**Proteome of Escherichia coli cells with wild-type isoleucyl-tRNA synthetase and a clpB deletion (1 to 345 of 2072)**

Whole Escherichia coli cells were grown without amino-acid supplement and profiled by label-free proteomics. The strain carries the normal isoleucyl-tRNA synthetase (IleRS), whose editing domain removes valine or norvaline wrongly attached to isoleucine tRNA. It lacks ClpB, the disaggregase that works with DnaK to resolubilise aggregated proteins. This strain is the accurate-translation reference for the study's mistranslation experiments.

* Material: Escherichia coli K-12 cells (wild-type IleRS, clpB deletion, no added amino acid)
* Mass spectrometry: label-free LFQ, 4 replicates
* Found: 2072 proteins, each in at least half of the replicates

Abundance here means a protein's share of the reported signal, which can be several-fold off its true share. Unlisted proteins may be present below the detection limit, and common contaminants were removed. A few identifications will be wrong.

| gene name | amount (%) |
| --- | --- |
| metE | 3.2 |
| ompA | 1.7 |
| tufB/tufA | 1.5 |
| gapA | 1.4 |
| rplA | 0.98 |
| rplL | 0.92 |
| pyrB | 0.9 |
| oppA | 0.82 |
| pgk | 0.82 |
| gdhA | 0.79 |
| groEL | 0.78 |
| rpsD | 0.78 |
| icd | 0.78 |
| rpsA | 0.77 |
| rplB | 0.74 |
| glyA | 0.73 |
| atpD | 0.69 |
| rpsG | 0.64 |
| aceE | 0.64 |
| lpp | 0.64 |
| dnaK | 0.63 |
| rpoB | 0.61 |
| rplF | 0.61 |
| metQ | 0.6 |
| acnB | 0.6 |
| pflB | 0.6 |
| ompT | 0.58 |
| carB | 0.57 |
| rplD | 0.56 |
| gltB | 0.56 |
| tsf | 0.54 |
| fusA | 0.53 |
| rplI | 0.53 |
| eno | 0.52 |
| aceA | 0.51 |
| ppc | 0.5 |
| sucC | 0.5 |
| livJ | 0.49 |
| adhE | 0.48 |
| rpsK | 0.47 |
| aceF | 0.46 |
| sodA | 0.46 |
| mdh | 0.46 |
| tig | 0.46 |
| cirA | 0.45 |
| aspC | 0.45 |
| cysK | 0.45 |
| rplO | 0.44 |
| atpA | 0.43 |
| aceB | 0.43 |
| rplC | 0.43 |
| rpmC | 0.42 |
| rpsB | 0.41 |
| argG | 0.41 |
| ahpC | 0.41 |
| serA | 0.4 |
| pykF | 0.39 |
| rpsI | 0.39 |
| thrA | 0.39 |
| pal | 0.39 |
| rpoC | 0.38 |
| fiu | 0.38 |
| rpsC | 0.38 |
| rplE | 0.38 |
| tcyJ | 0.37 |
| dppA | 0.37 |
| asd | 0.33 |
| guaB | 0.33 |
| yncE | 0.32 |
| rplS | 0.32 |
| hns | 0.31 |
| ppa | 0.31 |
| rplM | 0.31 |
| serC | 0.31 |
| rplP | 0.3 |
| alaS | 0.29 |
| ptsI | 0.29 |
| gnd | 0.29 |
| sucB | 0.29 |
| rplK | 0.28 |
| ilvC | 0.28 |
| rplR | 0.28 |
| pgi | 0.28 |
| gadB | 0.27 |
| rpoA | 0.27 |
| fepA | 0.26 |
| fabI | 0.25 |
| fbaA | 0.25 |
| sucA | 0.25 |
| purA | 0.25 |
| glnA | 0.25 |
| rplJ | 0.25 |
| rpsE | 0.24 |
| rplU | 0.24 |
| thrC | 0.24 |
| rplQ | 0.24 |
| sucD | 0.24 |
| rpmG | 0.23 |
| pyrI | 0.23 |
| infB | 0.23 |
| kbp | 0.22 |
| gpmA | 0.22 |
| leuS | 0.21 |
| ptsG | 0.21 |
| glyS | 0.21 |
| rpsU | 0.21 |
| ileS | 0.21 |
| purL | 0.2 |
| tolC | 0.2 |
| skp | 0.2 |
| entC | 0.2 |
| aroG | 0.2 |
| tpx | 0.2 |
| asnS | 0.19 |
| dapD | 0.18 |
| atpG | 0.18 |
| pnp | 0.18 |
| ridA | 0.18 |
| rpsS | 0.18 |
| bamA | 0.17 |
| lpdA | 0.17 |
| rho | 0.17 |
| zwf | 0.17 |
| tktA | 0.17 |
| rpsL | 0.17 |
| katG | 0.17 |
| yahK | 0.17 |
| pyrC | 0.17 |
| entF | 0.17 |
| luxS | 0.16 |
| pntA | 0.16 |
| lrp | 0.16 |
| grcA | 0.16 |
| valS | 0.16 |
| tolB | 0.16 |
| ftsH | 0.16 |
| fhuA | 0.16 |
| rpmD | 0.16 |
| gatY | 0.16 |
| guaA | 0.15 |
| wrbA | 0.15 |
| ettA | 0.15 |
| aspS | 0.15 |
| lysS | 0.15 |
| purH | 0.15 |
| gltD | 0.15 |
| yajQ | 0.15 |
| rpsF | 0.15 |
| entB | 0.15 |
| katE | 0.15 |
| proS | 0.15 |
| osmY | 0.14 |
| fabA | 0.14 |
| ndk | 0.14 |
| metK | 0.14 |
| adk | 0.14 |
| ydgA | 0.14 |
| yfhM | 0.13 |
| talB | 0.13 |
| ftsZ | 0.13 |
| argI | 0.13 |
| lysC | 0.13 |
| hldD | 0.13 |
| rpmH | 0.13 |
| rpsR | 0.13 |
| argH | 0.13 |
| can | 0.13 |
| serS | 0.13 |
| upp | 0.13 |
| metH | 0.13 |
| aldA | 0.13 |
| pepN | 0.13 |
| manX | 0.13 |
| cysP | 0.13 |
| pepD | 0.13 |
| rne | 0.13 |
| rplT | 0.12 |
| typA | 0.12 |
| metG | 0.12 |
| rpmB | 0.12 |
| trpA | 0.12 |
| sdhA | 0.12 |
| thrS | 0.12 |
| slp | 0.12 |
| hupA | 0.12 |
| iscS | 0.12 |
| folE | 0.12 |
| trpB | 0.12 |
| gyrA | 0.12 |
| secA | 0.12 |
| rpsM | 0.11 |
| cysJ | 0.11 |
| gpmI | 0.11 |
| yehX | 0.11 |
| uspA | 0.11 |
| htpG | 0.11 |
| yfbU | 0.11 |
| purC | 0.11 |
| ompX | 0.11 |
| yqjD | 0.11 |
| dsbA | 0.11 |
| prs | 0.11 |
| carA | 0.11 |
| talA | 0.11 |
| ihfA | 0.11 |
| rpsP | 0.11 |
| yajC | 0.1 |
| bamC | 0.1 |
| gyrB | 0.1 |
| purB | 0.1 |
| pntB | 0.1 |
| ppiD | 0.1 |
| ushA | 0.1 |
| nuoG | 0.1 |
| rpoD | 0.099 |
| potD | 0.099 |
| tyrS | 0.098 |
| speA | 0.098 |
| artI | 0.098 |
| rnb | 0.097 |
| rpsJ | 0.097 |
| trpC | 0.097 |
| leuC | 0.097 |
| pheS | 0.096 |
| grpE | 0.095 |
| argB | 0.095 |
| pykA | 0.094 |
| secD | 0.094 |
| nusA | 0.094 |
| tktB | 0.093 |
| pyrD | 0.093 |
| pheT | 0.092 |
| fabD | 0.091 |
| efp | 0.091 |
| infC | 0.09 |
| hisJ | 0.09 |
| poxB | 0.09 |
| pta | 0.09 |
| cyoA | 0.09 |
| ygfZ | 0.09 |
| dacC | 0.089 |
| helD | 0.089 |
| prlC | 0.088 |
| dps | 0.088 |
| lptD | 0.087 |
| malP | 0.086 |
| zapB | 0.086 |
| elaB | 0.085 |
| dapB | 0.085 |
| mipA | 0.084 |
| codA | 0.084 |
| mukB | 0.084 |
| zapG | 0.084 |
| dld | 0.083 |
| ycaC | 0.083 |
| surA | 0.083 |
| fkpA | 0.083 |
| dacA | 0.083 |
| gltA | 0.082 |
| metF | 0.082 |
| hchA | 0.082 |
| nusG | 0.082 |
| yeaG | 0.081 |
| acnA | 0.081 |
| glnS | 0.081 |
| clpX | 0.08 |
| purT | 0.08 |
| damX | 0.079 |
| maoP | 0.079 |
| bamD | 0.079 |
| argT | 0.079 |
| bcp | 0.079 |
| asnB | 0.078 |
| guaC | 0.078 |
| yggX | 0.078 |
| groES | 0.077 |
| gltX | 0.077 |
| tyrA | 0.077 |
| efeO | 0.077 |
| ydgH | 0.077 |
| hdeB | 0.076 |
| nfsB | 0.076 |
| sra | 0.075 |
| rbsB | 0.075 |
| fklB | 0.075 |
| pgm | 0.074 |
| pepB | 0.073 |
| rpsH | 0.073 |
| hisS | 0.073 |
| ihfB | 0.073 |
| fumA | 0.073 |
| cysI | 0.072 |
| potF | 0.072 |
| ppsA | 0.071 |
| degP | 0.071 |
| cysN | 0.071 |
| osmC | 0.07 |
| galU | 0.07 |
| frr | 0.07 |
| cysS | 0.07 |
| yhgF | 0.07 |
| trpE | 0.07 |
| ilvI | 0.07 |
| fabB | 0.07 |
| kdsA | 0.07 |
| tgt | 0.07 |
| dcp | 0.07 |
| arcA | 0.069 |
| tyrB | 0.069 |
| copA | 0.069 |
| glgC | 0.068 |
| hemY | 0.068 |
| acrB | 0.067 |
| secB | 0.067 |
| mdoG | 0.067 |
| iscR | 0.066 |
| flu | 0.066 |
| hflK | 0.066 |
| tpiA | 0.066 |
| gadC | 0.065 |
| maeB | 0.065 |
| hisD | 0.065 |
| fbaB | 0.064 |
| polA | 0.064 |
| topA | 0.063 |
| leuD | 0.063 |
| trxB | 0.062 |
| mreB | 0.062 |
| gcvP | 0.062 |
| nrdA | 0.062 |
| ubiG | 0.062 |
| rfbB | 0.061 |
| nuoC | 0.061 |
| pepP | 0.061 |
| accA | 0.061 |
| glyQ | 0.061 |
| purM | 0.061 |
| ydfG | 0.061 |
| prc | 0.06 |
| hslU | 0.06 |
| pyrH | 0.06 |
| hemL | 0.06 |
| cysD | 0.06 |
| gadE | 0.059 |
| uvrC | 0.059 |

The top of the list is dominated by core cytoplasmic machinery (elongation factor Tu, glyceraldehyde-3-phosphate dehydrogenase, ribosomal proteins, GroEL, DnaK) together with the outer membrane proteins OmpA and Lpp. The methionine synthase MetE is the single most abundant protein. Glyoxylate shunt enzymes (isocitrate lyase AceA, malate synthase AceB) and the branched-chain amino acid binding protein LivJ also rank high.